**CL 82:8**

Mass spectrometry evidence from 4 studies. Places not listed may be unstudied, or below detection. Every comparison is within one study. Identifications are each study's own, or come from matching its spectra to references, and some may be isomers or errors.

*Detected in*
A375 cells (Homo sapiens) | 1 study
RCC4 cells (Homo sapiens) | 1 study
kidney (Mus musculus) | 1 study

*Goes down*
10 days after rotator cuff tear vs before tear — left supraspinatus muscle of rats — 1.8-fold (n=5)
30 days after rotator cuff tear vs before tear — left supraspinatus muscle of rats — 2.1-fold (n=5)
60 days after rotator cuff tear vs before tear — left supraspinatus muscle of rats — 1.5-fold (n=5)